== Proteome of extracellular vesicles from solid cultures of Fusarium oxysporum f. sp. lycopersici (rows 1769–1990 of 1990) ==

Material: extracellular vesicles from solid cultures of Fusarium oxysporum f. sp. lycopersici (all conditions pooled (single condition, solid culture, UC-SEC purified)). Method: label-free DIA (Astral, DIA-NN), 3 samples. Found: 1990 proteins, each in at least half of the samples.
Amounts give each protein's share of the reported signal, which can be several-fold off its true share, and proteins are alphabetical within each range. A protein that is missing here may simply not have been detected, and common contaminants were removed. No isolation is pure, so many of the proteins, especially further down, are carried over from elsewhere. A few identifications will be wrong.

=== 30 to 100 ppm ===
gene	name
FOTG_00484	Serine aminopeptidase S33 domain-containing protein
FOTG_00726	Serine aminopeptidase S33 domain-containing protein
FOTG_00759	RRM domain-containing protein
FOTG_00831	Farnesyl pyrophosphate synthase
FOTG_01050	MICOS complex subunit MIC10
FOTG_01301	WSC domain-containing protein
FOTG_01512	Uncharacterized protein
FOTG_01569	FAD-binding PCMH-type domain-containing protein
FOTG_01582	Small ribosomal subunit protein uS7 domain-containing protein
FOTG_01610	alanine transaminase
FOTG_01713	Metallo-beta-lactamase domain-containing protein
FOTG_01880	Glutamine amidotransferase domain-containing protein
FOTG_02768	GTPase
FOTG_03410	Molybdopterin molybdotransferase
FOTG_03549	NADH-ubiquinone oxidoreductase 20.8 kDa subunit
FOTG_03598	Uncharacterized protein
FOTG_03674	Serine hydrolase domain-containing protein
FOTG_03738	DUF255 domain-containing protein
FOTG_03897	Prolyl 4-hydroxylase alpha subunit domain-containing protein
FOTG_03941	Xylulose kinase
FOTG_03945	Sodium/hydrogen exchanger
FOTG_04208	Ribosome biogenesis protein C8F11.04
FOTG_04243	Endoplasmic reticulum transmembrane protein
FOTG_04304	CDF family cation efflux system protein
FOTG_04505	NAD(P)-binding domain-containing protein
FOTG_04585	Uncharacterized protein
FOTG_05033	Branched-chain amino acid aminotransferase
FOTG_05298	Carboxylic ester hydrolase
FOTG_05630	PWI domain-containing protein
FOTG_05660	26S proteasome regulatory subunit N10
FOTG_05688	Endopolyphosphatase
FOTG_05791	TUG ubiquitin-like domain-containing protein
FOTG_05925	AP endonuclease 1
FOTG_06229	Replication factor C subunit 5
FOTG_06620	Aldehyde dehydrogenase (NAD+)
FOTG_06626	GS1 protein
FOTG_06629	Succinate-semialdehyde dehydrogenase, mitochondrial
FOTG_06766	coproporphyrinogen oxidase
FOTG_06966	Charged multivesicular body protein 6
FOTG_07072	Prostaglandin-endoperoxide synthase 1
FOTG_07352	ATPase
FOTG_07397	E3 ubiquitin-protein ligase listerin
FOTG_07442	Ubiquinone biosynthesis protein
FOTG_07792	Exocyst complex component EXO84
FOTG_08132	Peroxidase
FOTG_08429	Uncharacterized protein
FOTG_08531	Transcription factor hoxa13
FOTG_08551	Alcohol dehydrogenase
FOTG_08604	quinol--cytochrome-c reductase
FOTG_09026	Uridine kinase
FOTG_09162	PCI domain-containing protein
FOTG_09314	RRM domain-containing protein
FOTG_09383	NADH-ubiquinone oxidoreductase 30.4 kDa subunit, mitochondrial
FOTG_09391	HECT-type E3 ubiquitin transferase
FOTG_09400	Uncharacterized protein
FOTG_09419	Glucan 4-alpha-glucosidase
FOTG_10870	FAD-binding PCMH-type domain-containing protein
FOTG_11032	Serine palmitoyltransferase
FOTG_11044	NADH-ubiquinone oxidoreductase 40 kDa subunit, mitochondrial
FOTG_11071	Chromosome segregation in meiosis protein
FOTG_11074	ATP-dependent RNA helicase
FOTG_11396	Terpene synthase
FOTG_12389	FAD/NAD(P)-binding domain-containing protein
FOTG_12500	Monooxygenase aurF
FOTG_12991	Citrate synthase
FOTG_13314	Uncharacterized protein
FOTG_13399	Serine/threonine protein kinase
FOTG_14768	Alginate lyase domain-containing protein
FOTG_14916	LysM domain-containing protein
FOTG_15136	Catalase
FOTG_15737	Mitochondrial carrier
FOTG_15903	Cytochrome P450, family 51 (Sterol 14-demethylase)
FOTG_15947	Sulfatase N-terminal domain-containing protein
YTM1	Ribosome biogenesis protein YTM1

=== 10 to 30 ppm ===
gene	description
CLU1	Clustered mitochondria protein homolog
FOTG_00028	Protein PBDC1 homolog
FOTG_00134	Dynamin GTPase
FOTG_00166	ER membrane protein complex subunit 2
FOTG_00177	Ca2+ channel
FOTG_00361	DNA polymerase
FOTG_00453	Pre-mRNA-processing protein prp40
FOTG_00476	Dopey N-terminal domain-containing protein
FOTG_00708	Ribosome maturation protein SDO1
FOTG_00752	Splicing factor U2AF 23 kDa subunit
FOTG_00817	Histone acetyltransferase type B subunit 2
FOTG_00894	Coronin
FOTG_00925	Ribosomal protein L19
FOTG_00926	Alpha-actinin-like protein 1
FOTG_00939	Ras modification protein ERF4
FOTG_01010	Polymer-forming cytoskeletal protein
FOTG_01430	fumarate hydratase
FOTG_01449	Copper transport protein
FOTG_01792	ferric-chelate reductase (NADPH)
FOTG_01890	Plasma membrane ATPase
FOTG_01931	Major facilitator superfamily (MFS) profile domain-containing protein
FOTG_02047	Sugar phosphate phosphatase
FOTG_02099	CPAF-like PDZ domain-containing protein
FOTG_02104	Chromatin-remodeling ATPase INO80
FOTG_02158	N-acetyltransferase domain-containing protein
FOTG_02252	Phospholipid-transporting ATPase
FOTG_02275	DnaJ like subfamily B member 4
FOTG_02333	rhamnogalacturonan endolyase
FOTG_02396	FAD-binding FR-type domain-containing protein
FOTG_02420	Chromatin modification-related protein EAF3
FOTG_02466	Serine/threonine protein kinase
FOTG_02515	Ceramide glucosyltransferase
FOTG_02697	DNA-directed RNA polymerase subunit
FOTG_02734	ATPase get3
FOTG_02800	DNA/RNA-binding protein Alba-like domain-containing protein
FOTG_02883	Uncharacterized protein
FOTG_03214	Ubiquitin carboxyl-terminal hydrolase
FOTG_03229	Cytochrome b-c1 complex subunit 8
FOTG_03274	C3H1-type domain-containing protein
FOTG_03302	Uncharacterized protein
FOTG_03376	BRO domain-containing protein 1
FOTG_03394	Mitochondrial fission 1 protein
FOTG_03479	VASt domain-containing protein
FOTG_03535	Peptidase A1 domain-containing protein
FOTG_03601	Arf-GAP domain-containing protein
FOTG_03615	Uncharacterized protein
FOTG_03948	Uncharacterized protein
FOTG_04044	GPI ethanolamine phosphate transferase 3
FOTG_04078	Uncharacterized protein
FOTG_04079	Trehalase
FOTG_04286	GIT Spa2 homology (SHD) domain-containing protein
FOTG_04432	Beta-flanking protein
FOTG_04514	histone deacetylase
FOTG_04562	peptide-methionine (S)-S-oxide reductase
FOTG_04620	Solute carrier family 35 member
FOTG_04778	EF-hand domain-containing protein
FOTG_04941	Survival factor 1
FOTG_05003	DUF2828 domain-containing protein
FOTG_05185	Ysc84 actin-binding domain-containing protein
FOTG_05403	Synembryn-A
FOTG_05556	Nucleolar GTP-binding protein 2
FOTG_05581	Proliferating cell nuclear antigen
FOTG_05638	phenylalanine--tRNA ligase
FOTG_05652	Transcription initiation factor TFIIF subunit beta
FOTG_05741	E3 ubiquitin-protein ligase
FOTG_05838	Uncharacterized protein
FOTG_05938	RNA helicase
FOTG_05995	Maintenance of ploidy protein mob2
FOTG_06165	NADH-ubiquinone oxidoreductase 49 kDa subunit, mitochondrial
FOTG_06632	Uncharacterized protein
FOTG_06679	Uncharacterized protein
FOTG_06690	P-type Na(+) transporter
FOTG_06734	SEC7 domain-containing protein
FOTG_06740	5'-3' exoribonuclease
FOTG_06797	RNA polymerase II assembly factor RTP1
FOTG_06977	Armadillo-like helical domain-containing protein
FOTG_07015	N-acetylgalactosaminide beta-1,3-galactosyltransferase
FOTG_07023	WW domain-containing oxidoreductase
FOTG_07327	Ribosomal protein YmL35 of the large subunit, mitochondrial
FOTG_07423	Cystathionine gamma-synthase
FOTG_07465	Phospholipid:diacylglycerol acyltransferase
FOTG_07543	CBS domain-containing protein
FOTG_07629	NADH-ubiquinone oxidoreductase 78 kDa subunit, mitochondrial
FOTG_07798	M7GpppX diphosphatase
FOTG_07811	DNA topoisomerase 2
FOTG_07863	Mannan endo-1,6-alpha-mannosidase
FOTG_07885	Aspartate aminotransferase
FOTG_07889	AP complex subunit beta
FOTG_07968	Glycine zipper 2TM domain-containing protein
FOTG_08080	Peptidase A1 domain-containing protein
FOTG_08126	Major facilitator superfamily (MFS) profile domain-containing protein
FOTG_08326	Fungal STAND N-terminal Goodbye domain-containing protein
FOTG_08552	Uncharacterized protein
FOTG_08645	Ribulose-phosphate 3-epimerase
FOTG_08967	ER lumen protein retaining receptor
FOTG_08973	Sorting nexin-4
FOTG_09354	Retrograde regulation protein 2
FOTG_09374	alpha-glucosidase
FOTG_09485	Uncharacterized protein
FOTG_09495	Glycerol uptake protein 1
FOTG_09720	Uncharacterized protein
FOTG_09834	Utp8 beta-propeller domain-containing protein
FOTG_09869	37S ribosomal protein S18, mitochondrial
FOTG_09937	Protein-serine/threonine kinase
FOTG_09951	MIF4G domain-containing protein
FOTG_09971	GPI ethanolamine phosphate transferase 1
FOTG_09987	Exocyst complex protein EXO70
FOTG_10149	PNPLA domain-containing protein
FOTG_10190	Early nodulin 75
FOTG_10324	L-lactate dehydrogenase (Cytochrome)
FOTG_10370	Uncharacterized protein
FOTG_10496	Uncharacterized protein
FOTG_10653	AB hydrolase-1 domain-containing protein
FOTG_10657	Major facilitator superfamily (MFS) profile domain-containing protein
FOTG_10776	NAD-dependent epimerase/dehydratase domain-containing protein
FOTG_10824	Aspartate racemase
FOTG_11008	Uncharacterized protein
FOTG_11397	Uncharacterized protein
FOTG_11526	ABC transporter domain-containing protein
FOTG_11900	Variant-surface-glycoprotein phospholipase C
FOTG_12418	Amine oxidase
FOTG_12841	Rhodanese domain-containing protein
FOTG_13000	beta-glucosidase
FOTG_13033	Uncharacterized protein
FOTG_13087	GH16 domain-containing protein
FOTG_13287	Uncharacterized protein
FOTG_13730	DUF985 domain-containing protein
FOTG_14121	Peptidase A1 domain-containing protein
FOTG_14155	D-3-phosphoglycerate dehydrogenase
FOTG_14254	Uncharacterized protein
FOTG_14525	non-reducing end alpha-L-arabinofuranosidase
FOTG_14564	Diphosphomevalonate decarboxylase
FOTG_14769	Prolyl oligopeptidase
FOTG_15015	Transporter PB1C11.03
FOTG_15034	EthD domain-containing protein
FOTG_15055	Urea active transporter 1
FOTG_15171	Chitin-binding type-1 domain-containing protein
FOTG_15350	Endoplasmic reticulum-Golgi intermediate compartment protein
FOTG_15376	Rhodopsin domain-containing protein
FOTG_15706	1-alkyl-2-acetylglycerophosphocholine esterase
FOTG_16335	Protein SIP5
FOTG_16648	Endoglucanase E
FOTG_16797	Multidrug resistance protein 1B
FOTG_18946	Carboxylic ester hydrolase
MED16	Mediator of RNA polymerase II transcription subunit 16
PFA4	Palmitoyltransferase PFA4

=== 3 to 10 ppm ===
gene_name	name
FOTG_07549	alpha-1,2-Mannosidase
FOTG_07831	non-specific serine/threonine protein kinase